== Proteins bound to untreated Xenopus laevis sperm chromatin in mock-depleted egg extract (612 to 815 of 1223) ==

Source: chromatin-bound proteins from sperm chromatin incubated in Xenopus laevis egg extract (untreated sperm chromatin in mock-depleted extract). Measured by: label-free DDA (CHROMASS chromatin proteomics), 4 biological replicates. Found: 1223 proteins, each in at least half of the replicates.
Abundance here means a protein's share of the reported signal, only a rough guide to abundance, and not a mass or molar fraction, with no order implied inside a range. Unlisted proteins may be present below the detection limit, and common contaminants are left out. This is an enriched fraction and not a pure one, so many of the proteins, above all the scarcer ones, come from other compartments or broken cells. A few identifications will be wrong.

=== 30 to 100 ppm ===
abcf1 (ATP-binding cassette sub-family F member 1 isoform X3); ahctf1 (Protein ELYS); ahcy-a (Adenosylhomocysteinase A); akr1b1 (MGC68609 protein); aldoc (Fructose-bisphosphate aldolase); alyref-b (THO complex subunit 4-B); anp32b (Acidic leucine-rich nuclear phosphoprotein 32 family member B); atad2b.S (ATPase family AAA domain-containing protein 2B isoform X3); atad5.L (ATPase family AAA domain-containing protein 5 isoform X2); atf7ip.S (activating transcription factor 7-interacting protein 1 isoform X5); aurka-b (Aurora kinase A-B); aurkb-b (Aurora kinase B-B); BARD1 (BARD1 protein); baz1b.S (tyrosine-protein kinase BAZ1B-like); brd9 (bromodomain-containing protein 9 isoform X10); brip1.L (Fanconi anemia group J protein homolog); capza1 (F-actin-capping protein subunit alpha-1); ccdc124-a (Coiled-coil domain-containing protein 124-A); ccnt1.S (Cyclin-T1); cenpi.L (centromere protein I); cenpm (Centromere protein M); cetn1 (Cetn2-prov protein).
chek1 (Serine/threonine-protein kinase Chk1); cirbp-a (Cold-inducible RNA-binding protein A); cirh1a (MGC52698 protein); ckb.S (Creatine kinase); cndp2 (CNDP dipeptidase 2 b); cpsf3 (LOC495111 protein); csnk2a1 (Casein kinase II subunit alpha); ctk2-A (Carboxy-terminal kinesin 2); cul4b.L (cullin-4B isoform X1); dars (Aspartate--tRNA ligase, cytoplasmic); dbn1 (drebrin isoform X7); dcaf17 (DDB1 and CUL4 associated factor 17 L homeolog); dda1 (DET1- and DDB1-associated protein 1); dnaja1.S (dnaJ homolog subfamily A member 1); dppa2.L (developmental pluripotency associated 2 L homeolog isoform X3); eef1ao (Elongation factor 1-alpha, oocyte form); EEF1D (EEF1D protein); eif2s1 (Eukaryotic translation initiation factor 2 subunit 1); ep300.L (Histone acetyltransferase); epc2.L (Enhancer of polycomb homolog); erlin2-a (Erlin-2-A); frg1 (Protein FRG1).
fus (FUS RNA binding protein S homeolog); gcna.L (acidic repeat-containing protein isoform X2); glyr1.S (Putative oxidoreductase GLYR1); h1-8.L (protein B4-like); H1A (Histone H1A); hdac2 (Histone deacetylase); hdgfl2 (Hepatoma-derived growth factor-related protein 2); hmg-17 (High mobility group HMG-17); hmgb3.L (Hmgb3-prov protein); hmgxb4 (HMG box-containing protein 4); hpgds (Glutathione s-transferase); hspa5 (Endoplasmic reticulum chaperone BiP); Hus1 (Checkpoint protein); ikzf4 (IKAROS family zinc finger 4 S homeolog isoform X6); ing3.S (Inhibitor of growth protein); ints12.L (Integrator complex subunit 12); ints3.S (integrator complex subunit 3 isoform X2); ipo7 (MGC52556 protein); jrk.L (HTH CENPB-type domain-containing protein); kap (Karyopherin beta 3 protein); kars (Lysine--tRNA ligase); kdm1a.L (Lysine-specific histone demethylase).
l3mbtl3 (L3MBTL3, histone methyl-lysine binding protein S homeolog); larp7.L (La-related protein 7); LOC100037176 (LOC100037176 protein); LOC100127332 (Proteasome subunit beta); LOC100137676 (U3 small nucleolar RNA-interacting protein 2); LOC108698857 (bromodomain-containing protein 3 isoform X2); LOC108699191 (Uncharacterized protein C4orf46 homolog); LOC108706570 (60S ribosomal protein L9); LOC108708713 (cyclin-dependent kinase 8 isoform X1); LOC108715054 (filamin-B-like); LOC108716231 (E1A-binding protein p400 isoform X5); LOC108716424 (S1 RNA-binding domain-containing protein 1 isoform X2); LOC108719565 (histone-lysine N-methyltransferase SETD1B-like isoform X1); LOC397716 (Proteasome subunit beta); LOC398472 (Annexin); LOC398653 (60S acidic ribosomal protein P2); LOC446966 (NEDD8); LOC494640 (Histone H1B); LOC495270 (Peptidyl-prolyl cis-trans isomerase); LOC733270 (LOC733270 protein); mad2l2 (Mitotic spindle assembly checkpoint protein MAD2B); mau2 (MAU2 chromatid cohesion factor homolog).
mbd2 (methyl-CpG binding domain protein 2 S homeolog isoform X1); mbtd1 (MBT domain-containing protein 1); mcm2 (DNA replication licensing factor mcm2); mcm4-b/mcm4-a (DNA replication licensing factor mcm4-B); mdh1 (Malate dehydrogenase, cytoplasmic); med25.L (Mediator of RNA polymerase II transcription subunit 25); med26 (Mediator of RNA polymerase II transcription subunit 26); med27-a/med27-b (Mediator of RNA polymerase II transcription subunit 27-A); med28.L (Mediator of RNA polymerase II transcription subunit 28); med30 (Mediator of RNA polymerase II transcription subunit 30); MGC132180 (Proteasome subunit alpha type); MGC64293 (Profilin); MGC79131 (MGC79131 protein); MGC82267 (MGC82267 protein); MGC82327 (Glutathione S-transferase omega); MGC85066 (MGC85066 protein); mif (Macrophage migration inhibitory factor); mmcm3 (Maternal DNA replication licensing factor mcm3); mmcm6 (Maternal DNA replication licensing factor mcm6); mnd1 (Meiotic nuclear division protein 1 homolog); msantd3 (Myb/SANT-like DNA-binding domain-containing protein 3); myst2 (Histone acetyltransferase).
NabKin (kinesin-like protein KIF14 isoform X3); nap1l1-b (Nucleosome assembly protein 1-like 1-B); nbn.L (Nibrin); ncbp1-a (Nuclear cap-binding protein subunit 1-A); nelfb (MGC131073 protein); nelfcd.L (negative elongation factor D); nol11 (nucleolar protein 11 L homeolog isoform X1); np-a (Pinin); pa2g4 (ErbB3-binding protein 1); paf1 (RNA polymerase II-associated factor 1 homolog); park7 (Protein deglycase); pds5a-a/pds5a-b (Sister chromatid cohesion protein PDS5 homolog A-A); pds5b-a (Sister chromatid cohesion protein PDS5 homolog B-A); pelp1 (Proline-, glutamic acid- and leucine-rich protein 1); pgam1 (Phosphoglycerate mutase); pgm1 (Pgm2-prov protein); plec.S (plectin isoform X11); plk1 (Serine/threonine-protein kinase PLK1); pms1 (Pms1 protein); polr1a (DNA-directed RNA polymerase subunit); polr1e (DNA-directed RNA polymerase I subunit RPA49); polr1h.L (DNA-directed RNA polymerase subunit).
polr2l.1 (DNA-directed RNA polymerases I, II, and III subunit RPABC5); ppp1r2 (LOC100036887 protein); ppp2cb (Serine/threonine-protein phosphatase); ppp2r5a (Serine/threonine protein phosphatase 2A regulatory subunit); ppp3cb (Serine/threonine-protein phosphatase); prc1 (Prc1-prov protein); prpf38a (Pre-mRNA-splicing factor 38A); psma7-b/psma7-a (Proteasome subunit alpha type-7-B); psmb1 (Proteasome subunit beta); psmb3 (Proteasome subunit beta); psmc3ip (Homologous-pairing protein 2 homolog); psmd2 (26S proteasome non-ATPase regulatory subunit 2); Q501Q2 (Homeotic protein spalt-major); Q52MA1 (Tr-type G domain-containing protein); rad18.L (RING-type E3 ubiquitin transferase); rbx1.S (RING-box protein 1); riox1.L (Bifunctional lysine-specific demethylase and histidyl-hydroxylase); rnps1-a/rnps1-b (RNA-binding protein with serine-rich domain 1-A); rpl12 (60S ribosomal protein L12); rpl13 (60S ribosomal protein L13); rpl19 (Large ribosomal subunit protein eL19); rpl23a (60S ribosomal protein L23a).
rpl26.L (60S ribosomal protein L26); rpl31 (Large ribosomal subunit protein eL31); rpl32 (MGC85374 protein); rpl35a (Large ribosomal subunit protein eL33); rpl4-a/rpl4-b (Large ribosomal subunit protein uL4A); rpl5 (60S ribosomal protein L5-A); rpl6 (60S ribosomal protein L6); rpl8 (Large ribosomal subunit protein uL2); rplp2 (60S acidic ribosomal protein P2); rps12 (Small ribosomal subunit protein eS12); rps3a-a/rps3a-b (Small ribosomal subunit protein eS1A); rps8 (Small ribosomal subunit protein eS8); rpsa (Small ribosomal subunit protein uS2); rtcb.S (RNA-splicing ligase RtcB homolog); sae1 (SUMO-activating enzyme subunit 1); siva1 (Apoptosis regulatory protein Siva); slx1a (Structure-specific endonuclease subunit slx1); slx4ip (SLX4 interacting protein); smarcad1.S (SWI/SNF-related matrix-associated actin-dependent regulator of chromatin subfamily A containing DEAD/H box 1 isoform X1); smarcb1.L (SWI/SNF-related matrix-associated actin-dependent regulator of chromatin subfamily B member 1); smc1b.L (Structural maintenance of chromosomes protein); smn2 (Survival motor neuron).
snapc3.S (snRNA-activating protein complex subunit 3); snrnp70 (U1 small nuclear ribonucleoprotein 70 kDa); snrpd1 (Small nuclear ribonucleoprotein Sm D1); snrpd2 (Small nuclear ribonucleoprotein Sm D2); stag2 (Cohesin subunit SA-2); supt20h.L (transcription factor SPT20 homolog isoform X6); suv39h2 (Histone-lysine N-methyltransferase); sympk (Symplekin); syne1.L (nesprin-1 isoform X3); tada1 (Transcriptional adapter 1); taf10 (TATA-box binding protein associated factor 10 L homeolog); taldo1.L (Transaldolase); tceb2 (Tceb2-prov protein); terf2ip (Telomeric repeat-binding factor 2-interacting protein 1); thyn1.L (Thymocyte nuclear protein 1); trim24 (transcription intermediary factor 1-alpha isoform X4); tubb4 (Tubulin beta-4 chain); ubqln4 (Ubin-pending-prov protein); usp22-a/usp22-b (Ubiquitin carboxyl-terminal hydrolase 22-A); vdac2 (Non-selective voltage-gated ion channel VDAC2); vegt-a/vegt-b (T-box protein VegT-A); wdr18 (WD repeat-containing protein 18).
XB5835757.S (Uncharacterized protein XB5835757.S isoform X1); Xl64phr (6-4 photolyase); ywhab-b/ywhab-a (14-3-3 protein beta/alpha-B); ywhaq.L (14-3-3 protein theta); znf250.S (zinc finger protein 658 isoform X5); znf687.S (zinc finger protein 687).